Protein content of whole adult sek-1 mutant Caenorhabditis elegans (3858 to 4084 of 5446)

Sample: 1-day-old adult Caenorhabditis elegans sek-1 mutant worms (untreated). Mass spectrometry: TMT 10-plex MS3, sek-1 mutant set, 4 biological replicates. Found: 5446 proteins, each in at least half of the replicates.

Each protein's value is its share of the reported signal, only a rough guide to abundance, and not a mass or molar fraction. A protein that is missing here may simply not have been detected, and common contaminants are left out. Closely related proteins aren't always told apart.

| rank | gene | protein id | description | share (ppm) |
| --- | --- | --- | --- | --- |
| 3858 | lex-1 | P54816 | Tat-binding homolog 7 | 41 |
| 3859 | spp-8 | Q18279 | SaPosin-like Protein family | 41 |
| 3860 | gpb-2 | Q20636 | Guanine nucleotide-binding protein subunit beta-2 | 41 |
| 3861 | C09E7.7 | Q9N5Y7 | RING-type domain-containing protein | 41 |
| 3862 | cyp-13A2 | Q27518 | Putative cytochrome P450 CYP13A2 | 41 |
| 3863 | C18F10.7 | Q18099 | Ankyrin repeat domain-containing protein | 41 |
| 3864 | Y39A1A.21 | Q9XX11 | ATP synthase subunit C lysine N-methyltransferase | 41 |
| 3865 | algn-1 | Q22797 | Asparagine Linked Glycosylation (ALG) homolog, Nematode | 41 |
| 3866 | dec-7 | P34501 | Defecation cycle abnormal dec-7 | 41 |
| 3867 | unc-82 | H2KYA5 | Protein kinase domain-containing protein | 41 |
| 3868 | ugt-39 | H2KZP8 | UDP-GlucuronosylTransferase | 41 |
| 3869 | CELE_Y67D2.7 | Q9BKQ7 | Early ELOngation arrest | 41 |
| 3870 | CELE_K07F5.14 | Q21298 | NUC153 domain-containing protein | 41 |
| 3871 | lin-37 | Q23482 | Uncharacterized protein | 41 |
| 3872 | egg-6 | P90920 | Leucine-rich repeat-containing protein egg-6 | 41 |
| 3873 | CELE_F30F8.9 | Q8I4K3 | Letm1 RBD domain-containing protein | 41 |
| 3874 | vab-19 | G5EDN8 | ANK_REP_REGION domain-containing protein | 41 |
| 3875 | CELE_Y39B6A.37 | Q8MYM7 | Structural protein | 40 |
| 3876 | CELE_F10A3.17 | A7LPJ5 | DUF38 domain-containing protein | 40 |
| 3877 | maco-1 | P91193 | Macoilin | 40 |
| 3878 | F58H1.3 | Q21012 | Enolase-phosphatase E1 | 40 |
| 3879 | ptp-2 | G5EC24 | Tyrosine-protein phosphatase non-receptor type ptp-2 | 40 |
| 3880 | CELE_H43I07.3 | Q8WSL9 | dolichyl-phosphate beta-glucosyltransferase | 40 |
| 3881 | nduf-2.2 | Q22800 | NADH Ubiquinone oxidoreductase Fe-S protein | 40 |
| 3882 | acl-5 | Q21812 | ACyLtransferase-like | 40 |
| 3883 | ced-1 | Q9XWD6 | Cell death abnormality protein 1 | 40 |
| 3884 | R06F6.12 | Q6BEV5 | Uncharacterized protein R06F6.12 | 40 |
| 3885 | mdt-15 | Q21955 | Mediator of RNA polymerase II transcription subunit 15 | 40 |
| 3886 | wee-1.3 | O18209 | Membrane-associated tyrosine- and threonine-specific cdc2-inhibitory kinase wee-1.3 | 40 |
| 3887 | pie-1 | Q94131 | Pharynx and intestine in excess protein 1 | 40 |
| 3888 | C30F12.2 | Q95YE1 | ATPase N2B | 40 |
| 3889 | fdps-1 | O62336 | Farnesyl DiPhosphate Synthetase | 40 |
| 3890 | klo-1 | Q18758 | KLOtho (Mammalian aging-associated protein) homolog | 40 |
| 3891 | crn-5 | G5EG59 | Exosome complex component RRP46 homolog | 40 |
| 3892 | CELE_F10G8.9 | Q6A1T5 | beta-ketoacyl-[acyl-carrier-protein] synthase I | 40 |
| 3893 | CELE_F13H8.3 | Q19431 | Inosine/uridine-preferring nucleoside hydrolase domain-containing protein | 40 |
| 3894 | CELE_F46B6.6 | Q20447 | Tr-type G domain-containing protein | 40 |
| 3895 | C36C5.5 | O16405 | T20D4.11-like domain-containing protein | 40 |
| 3896 | vps-45 | H2KYN0 | Related to yeast Vacuolar Protein Sorting factor | 40 |
| 3897 | ttr-47 | O61977 | TransThyretin-Related family domain | 40 |
| 3898 | efl-1 | G5EF11 | E2F-like (Mammalian transcription factor) | 40 |
| 3899 | zfh-2 | V6CLN5 | Zinc Finger and Homeobox | 40 |
| 3900 | oac-46 | Q94056 | O-ACyltransferase homolog | 40 |
| 3901 | spdl-1 | Q17695 | Spindly-like protein spdl-1 | 39 |
| 3902 | atg-4.1 | K8ESC5 | Cysteine protease atg-4.1 | 39 |
| 3903 | aspm-1 | O17666 | Calponin-homology (CH) domain-containing protein | 39 |
| 3904 | CELE_Y48G8AL.13 | Q9BL09 | TLC domain-containing protein | 39 |
| 3905 | CELE_F37C12.3 | Q20122 | Acyl carrier protein | 39 |
| 3906 | cec-10 | Q9N4L7 | C.Elegans Chromodomain protein | 39 |
| 3907 | CELE_F59C12.3 | Q21036 | Uncharacterized protein | 39 |
| 3908 | CELE_R03H10.1 | Q9GYL7 | F-box associated domain-containing protein | 39 |
| 3909 | C27H6.9 | A9QY30 | Mitochondrial genome maintenance exonuclease 1 | 39 |
| 3910 | kup-1 | P34705 | Protein kup-1 | 39 |
| 3911 | CELE_Y94H6A.3 | Q9N2X1 | PRP16 | 39 |
| 3912 | CELE_F28C1.1 | Q19854 | Suppressor of white apricot N-terminal domain-containing protein | 39 |
| 3913 | gkow-1 | Q21924 | G-patch domain and KOW motifs-containing protein homolog 1 | 39 |
| 3914 | gtf-2A2 | Q9NEX2 | Transcription initiation factor IIA subunit 2 | 39 |
| 3915 | glna-2 | Q19013 | Putative glutaminase 2 | 39 |
| 3916 | piga-1 | Q18993 | PhosphatidylInositol-Glycan biosynthesis class A protein | 39 |
| 3917 | vav-1 | Q45FX5 | Protein vav-1 | 39 |
| 3918 | tbc-9 | G5EBE2 | TBC (Tre-2/Bub2/Cdc16) domain family | 39 |
| 3919 | CELE_F33A8.6 | G5EDI3 | PPM-type phosphatase domain-containing protein | 39 |
| 3920 | CELE_F13D12.9 | K8ERZ6 | Cyclopropane-fatty-acyl-phospholipid synthase | 39 |
| 3921 | CELE_T05B9.1 | Q22215 | Nuclear receptor domain-containing protein | 39 |
| 3922 | CELE_Y41E3.7 | A0A078BQL1 | Golgi resident protein GCP60 | 39 |
| 3923 | CELE_F17E9.5 | O61521 | DUF7087 domain-containing protein | 39 |
| 3924 | kdin-1 | A0A061AD72 | KiDINs220 (Vertebrate scaffold protein) homolog | 39 |
| 3925 | smc-6 | G5EG17 | Structural maintenance of chromosomes protein 6 homolog smc-6 | 39 |
| 3926 | fntb-1 | Q19752 | FarNesylTransferase, Beta subunit | 39 |
| 3927 | CELE_F25E5.1 | O76657 | BTB domain-containing protein | 39 |
| 3928 | eif-1 | Q967F1 | Eukaryotic Initiation Factor | 39 |
| 3929 | C32E8.5 | P91125 | FHA domain-containing protein | 39 |
| 3930 | F25B5.5 | Q09316 | CDK5RAP1-like protein | 39 |
| 3931 | CELE_Y50D4A.1 | G4S703 | Fanconi-associated nuclease | 39 |
| 3932 | pept-2 | Q17758 | Peptide transporter family 2 | 38 |
| 3933 | aakb-2 | Q9NAH7 | AMP-Activated Kinase Beta subunit | 38 |
| 3934 | CELE_M88.3 | Q21600 | RING-type domain-containing protein | 38 |
| 3935 | rskn-1 | Q21734 | Putative ribosomal protein S6 kinase alpha-1 | 38 |
| 3936 | C04E6.11 | O01470 | RAP domain-containing protein | 38 |
| 3937 | F13B12.4 | Q19374 | Putative pyridoxal-phosphate dependent protein F13B12.4 | 38 |
| 3938 | C16A11.2 | H2KYD0 | CCDC93 N-terminal domain-containing protein | 38 |
| 3939 | CELE_K03B4.1 | Q21174 | Seryl-tRNA synthetase | 38 |
| 3940 | Y17G7B.18 | Q9U2R0 | Probable RNA methyltransferase Y17G7B.18 | 38 |
| 3941 | dpm-1 | Q9TYJ7 | Dolichol Phosphate Mannosyltransferase | 38 |
| 3942 | CELE_H06I04.6 | C7GIK1 | CX domain-containing protein | 38 |
| 3943 | ttr-50 | G5EE48 | TransThyretin-Related family domain | 38 |
| 3944 | C02D5.2 | P34276 | GILT-like protein C02D5.2 | 38 |
| 3945 | CELE_F59A6.5 | Q21025 | Phorbol-ester/DAG-type domain-containing protein | 38 |
| 3946 | C28G1.6 | Q8MQB4 | RING-type domain-containing protein | 38 |
| 3947 | gcc-1 | Q18013 | Grip (GRIP) and Coiled-Coil domain containing protein related | 38 |
| 3948 | ttr-18 | Q17473 | TransThyretin-Related family domain | 38 |
| 3949 | raga-1 | Q22743 | RAs-related GTP-binding protein A | 38 |
| 3950 | rnh-2 | Q9U6P6 | Ribonuclease H2 subunit A | 38 |
| 3951 | spp-14 | Q2XN18 | SaPosin-like Protein family | 38 |
| 3952 | nit-1 | Q23384 | NITrilase | 38 |
| 3953 | mboa-7 | Q19468 | Membrane-bound acylglycerophosphatidylinositol O-acyltransferase mboa-7 | 38 |
| 3954 | pars-2 | O45869 | Prolyl Amino-acyl tRNA Synthetase | 38 |
| 3955 | TFIIE-beta | G5EG47 | Transcription initiation factor IIE subunit beta | 38 |
| 3956 | swp-1 | Q8MPQ0 | Splicing factor (Suppressor of White aPricot) related | 38 |
| 3957 | poml-3 | B1V898 | PON (Paraoxonase) and MEC-6 Like | 38 |
| 3958 | mpk-1 | P39745 | Mitogen-activated protein kinase mpk-1 | 38 |
| 3959 | CELE_T01H8.2 | Q93968 | Serine racemase | 38 |
| 3960 | CELE_F08F1.4 | H2KZN5 | Uncharacterized protein | 38 |
| 3961 | CELE_Y41D4B.4 | Q8WSN7 | TPR-like protein | 38 |
| 3962 | CELE_Y54E10BR.2 | Q9N3C8 | ADP-ribosylation factor-related protein 1 | 38 |
| 3963 | CELE_Y14H12B.1 | H2L064 | C2H2-type domain-containing protein | 38 |
| 3964 | nuaf-3 | Q93931 | NADH:Ubiquinone oxidoreductase Assembly Factor | 38 |
| 3965 | col-139 | Q20282 | COLlagen | 38 |
| 3966 | ppw-1 | H2KYV9 | Piwi-like protein | 38 |
| 3967 | ubc-7 | P34477 | Probable ubiquitin-conjugating enzyme E2 7 | 38 |
| 3968 | ppk-1 | O01759 | PIP Kinase | 38 |
| 3969 | CELE_T01D3.6 | G5EDT4 | IgGFc-binding protein-like | 37 |
| 3970 | CELE_Y24F12A.1 | Q9U2Q7 | Deoxyribonuclease TATDN2 | 37 |
| 3971 | rab-30 | Q9XWZ3 | RAB family | 37 |
| 3972 | CELE_T26A8.4 | Q22805 | C3H1-type domain-containing protein | 37 |
| 3973 | gba-1 | O16580 | Putative glucosylceramidase 1 | 37 |
| 3974 | CELE_F10D7.5 | Q7JP67 | RING-type E3 ubiquitin transferase | 37 |
| 3975 | C55A6.4 | P90779 | DeHydrogenases, Short chain | 37 |
| 3976 | scp-1 | Q18968 | SREBP Cleavage activating Protein (SCAP) homolog | 37 |
| 3977 | bcmo-2 | Q9TXT9 | Beta-Carotene 15,15'-MonoOxygenase | 37 |
| 3978 | tli-1 | Q93565 | ToLlIp homolog | 37 |
| 3979 | Y57A10A.29 | Q9NA72 | Succinate dehydrogenase assembly factor 2, mitochondrial | 37 |
| 3980 | C52B11.5 | Q18773 | NF-kappa-B inhibitor-interacting Ras-like protein 1 | 37 |
| 3981 | CELE_T10B10.3 | Q22368 | RUN domain-containing protein | 37 |
| 3982 | CELE_Y38C1AA.1 | H2KZW7 | Phospholipid/glycerol acyltransferase domain-containing protein | 37 |
| 3983 | C04G6.4 | Q17636 | Protein TIC | 37 |
| 3984 | CELE_F32B6.4 | O45432 | SH2 domain-containing protein | 37 |
| 3985 | lin-36 | P34427 | Protein lin-36 | 37 |
| 3986 | CELE_W07G4.5 | Q1HB02 | RILP-like protein 1 | 37 |
| 3987 | CELE_T24B8.2 | Q22718 | Charged multivesicular body protein 7 | 37 |
| 3988 | sqv-6 | Q965Q8 | Xylosyltransferase sqv-6 | 37 |
| 3989 | vps-36 | Q19519 | Related to yeast Vacuolar Protein Sorting factor | 37 |
| 3990 | hut-1 | Q9BHL2 | Yeast Homolog UDP-Gal Transporter | 37 |
| 3991 | lsm-6 | Q95XN6 | LSM Sm-like protein | 37 |
| 3992 | tag-225 | Q21265 | Putative metalloproteinase inhibitor tag-225 | 37 |
| 3993 | grd-5 | O16462 | GRounDhog (Hedgehog-like family) | 37 |
| 3994 | tbp-1 | P32085 | TATA-box-binding protein | 37 |
| 3995 | mrpl-53 | Q7YX52 | Mitochondrial Ribosomal Protein, Large | 37 |
| 3996 | ttr-46 | Q22285 | Transthyretin-like protein 46 | 37 |
| 3997 | fnci-1 | Q7Z151 | FANCI (Fanconi anemia complex component I) homolog | 37 |
| 3998 | CELE_R04B5.5 | Q21702 | Sorbitol dehydrogenase | 37 |
| 3999 | gla-3 | O02289 | C3H1-type domain-containing protein | 37 |
| 4000 | etr-1 | A0A0K3AUP0 | ELAV-Type RNA binding-protein family | 37 |
| 4001 | rbc-2 | Q9BL05 | RaBConnectin related | 37 |
| 4002 | set-3 | P34318 | SET domain-containing protein 3 | 37 |
| 4003 | taf-5 | G5EF68 | Transcription initiation factor TFIID subunit 5 | 36 |
| 4004 | CELE_T25B9.1 | Q22768 | Aminotransferase class I/classII large domain-containing protein | 36 |
| 4005 | C53A5.17 | A8WHT1 | tRNA (guanine(37)-N(1))-methyltransferase | 36 |
| 4006 | era-1 | O45146 | Embryonic mRna (mRNA) Anterior | 36 |
| 4007 | CELE_Y54F10AL.1 | H2KZK9 | GDT1 family protein | 36 |
| 4008 | tdpt-1 | Q9XWG3 | 5'-tyrosyl-DNA phosphodiesterase | 36 |
| 4009 | lrk-1 | Q9TZM3 | Leucine-rich repeat serine/threonine-protein kinase 1 | 36 |
| 4010 | CELE_T03F7.7 | Q8I4G3 | CRAL-TRIO domain-containing protein | 36 |
| 4011 | hex-1 | Q22492 | Beta-hexosaminidase A | 36 |
| 4012 | add-2 | Q20952 | Adducin-related protein 2 | 36 |
| 4013 | CELE_H34I24.2 | O76672 | CUB domain-containing protein | 36 |
| 4014 | tag-325 | A0A131MCR8 | Uncharacterized protein | 36 |
| 4015 | fat-7 | G5EGH6 | Delta(9)-fatty-acid desaturase fat-7 | 36 |
| 4016 | CELE_R144.11 | Q95QB7 | DUF5683 domain-containing protein | 36 |
| 4017 | ify-1 | Q18235 | Securin-like protein | 36 |
| 4018 | rfc-1 | Q18841 | RFC (DNA replication factor) family | 36 |
| 4019 | CELE_Y48A5A.3 | G4SP89 | Ubiquinol-cytochrome-c reductase complex assembly factor 2 | 36 |
| 4020 | F46B6.12 | Q9BI88 | UPF0587 protein F46B6.12 | 36 |
| 4021 | ugt-50 | Q22295 | Putative UDP-glucuronosyltransferase ugt-50 | 36 |
| 4022 | nhr-10 | P41999 | Nuclear hormone receptor family member nhr-10 | 36 |
| 4023 | sqv-1 | G5EF65 | SQuashed Vulva | 36 |
| 4024 | tut-2 | Q19906 | Cytoplasmic tRNA 2-thiolation protein 2 | 36 |
| 4025 | aap-1 | G5EDP9 | Phosphoinositide 3-kinase adapter subunit | 36 |
| 4026 | CELE_Y113G7C.1 | Q9XWA6 | Protein-tyrosine-phosphatase | 36 |
| 4027 | mff-2 | P91344 | Mitochondrial Fission Factor | 36 |
| 4028 | cbp-1 | P34545 | Protein cbp-1 | 36 |
| 4029 | trpp-1 | B1GRL5 | TRansport Protein Particle | 36 |
| 4030 | CELE_Y37H2A.1 | Q9U2N7 | Deoxyribonuclease TATDN2 | 36 |
| 4031 | mig-18 | O45348 | Abnormal cell migration protein 18 | 35 |
| 4032 | C08B11.9 | Q09227 | Uncharacterized protein C08B11.9 | 35 |
| 4033 | CELE_F35A5.8 | Q20005 | SH3 domain-containing GRB2-like protein B1 | 35 |
| 4034 | fbf-2 | Q09312 | Fem-3 mRNA-binding factor 2 | 35 |
| 4035 | CELE_Y54E10BR.3 | Q9N3D1 | RING-type E3 ubiquitin transferase | 35 |
| 4036 | ndub-7 | P90789 | NADH dehydrogenase [ubiquinone] 1 beta subcomplex subunit 7 | 35 |
| 4037 | fhod-1 | A0A0K3AU72 | Formin HOmology Domain | 35 |
| 4038 | B0310.1 | Q10937 | Uncharacterized protein B0310.1 | 35 |
| 4039 | spe-48 | X5MBH3 | UBA domain-containing protein | 35 |
| 4040 | tag-76 | P34681 | Putative protein tag-76 | 35 |
| 4041 | CELE_T24D1.2 | O02331 | RING-type domain-containing protein | 35 |
| 4042 | mei-1 | P34808 | Meiotic spindle formation protein mei-1 | 35 |
| 4043 | CELE_F56D5.3 | Q20883 | NADH:flavin oxidoreductase/NADH oxidase N-terminal domain-containing protein | 35 |
| 4044 | mcrs-1 | G5ED60 | MCRS1 (Microtubule-binding MiCRoSpherule Protein 1) homolog | 35 |
| 4045 | CELE_Y94H6A.7 | A7WK41 | Low molecular weight phosphotyrosine protein phosphatase | 35 |
| 4046 | hpo-28 | Q10956 | Major sperm protein | 35 |
| 4047 | CELE_W09G3.7 | G5EEZ1 | Williams-Beuren syndrome chromosomal region 16 protein | 35 |
| 4048 | CELE_E01B7.2 | Q9U3K8 | Uncharacterized protein | 35 |
| 4049 | gpx-7 | A8WFK6 | Glutathione peroxidase | 35 |
| 4050 | CELE_Y80D3A.9 | Q9U1Q8 | DUF833-domain-containing protein | 35 |
| 4051 | ethe-1 | O17636 | ETHE1 (Human ETHylmalonic Encephalopathy) homolog | 35 |
| 4052 | sbp-1 | Q9XX00 | Sterol regulatory element binding protein sbp-1 | 35 |
| 4053 | catp-6 | Q27533 | Probable cation-transporting ATPase catp-6 | 35 |
| 4054 | mdt-29 | Q9XUS2 | Mediator of RNA polymerase II transcription subunit 29 | 35 |
| 4055 | ppk-3 | G5ED98 | PIP Kinase | 35 |
| 4056 | C56C10.7 | Q95QQ2 | Probable trafficking protein particle complex subunit 13 homolog | 35 |
| 4057 | R53.4 | Q22021 | Putative ATP synthase subunit f, mitochondrial | 35 |
| 4058 | ndc-80 | Q17635 | Kinetochore protein ndc-80 | 35 |
| 4059 | syd-2 | Q21049 | Liprin-alpha | 35 |
| 4060 | CELE_D1086.12 | Q5FC37 | DUF19 domain-containing protein | 35 |
| 4061 | bre-3 | Q03562 | Beta-1,4-mannosyltransferase bre-3 | 35 |
| 4062 | ttr-41 | Q86NH9 | TransThyretin-Related family domain | 35 |
| 4063 | C39H7.4 | Q18550 | MARVEL domain-containing protein | 35 |
| 4064 | tim-1 | G5EDN3 | Protein timeless homolog | 35 |
| 4065 | mrps-21 | Q9GYI2 | Mitochondrial Ribosomal Protein, Small | 35 |
| 4066 | ani-3 | Q9XWN6 | Anillin-like protein 3 | 35 |
| 4067 | egg-3 | Q20402 | Protein tyrosine phosphatase-like protein egg-3 | 35 |
| 4068 | jmjd-1.2 | U4PB84 | JuMonJi (Transcription factor) Domain protein | 35 |
| 4069 | rps-27A | P37165 | Ubiquitin-like protein 1-ribosomal protein eS31 fusion protein | 35 |
| 4070 | eng-1 | Q8TA65 | Endo-b-N-acetylGlucosaminidase | 34 |
| 4071 | pid-4 | O44749 | Protein pid-4 | 34 |
| 4072 | CELE_H18N23.2 | H2KYT5 | Protein phosphatase 1 regulatory subunit | 34 |
| 4073 | slc-25a46 | Q9U2J0 | SLC (SoLute Carrier) homolog | 34 |
| 4074 | unc-52 | A0A1T5HUZ1 | Uncharacterized protein | 34 |
| 4075 | CELE_E02D9.1 | Q4W4Y5 | Uncharacterized protein | 34 |
| 4076 | cmk-1 | Q9TXJ0 | Calcium/calmodulin-dependent protein kinase type 1 | 34 |
| 4077 | C14H10.2 | G5EDI1 | JAKMIP_CC3 domain-containing protein | 34 |
| 4078 | pcp-1 | P34610 | Putative serine protease pcp-1 | 34 |
| 4079 | CELE_W03A5.6 | A0A1T5HV05 | Protein kinase domain-containing protein | 34 |
| 4080 | C13B7.6 | Q95X12 | Uncharacterized protein | 34 |
| 4081 | cec-9 | Q18313 | C.Elegans Chromodomain protein | 34 |
| 4082 | CELE_F01D5.5 | Q9XVA9 | ShKT domain-containing protein | 34 |
| 4083 | F11A10.5 | Q19337 | Protein ST7 homolog | 34 |
| 4084 | chaf-1 | Q9U380 | CHromatin Assembly Factor | 34 |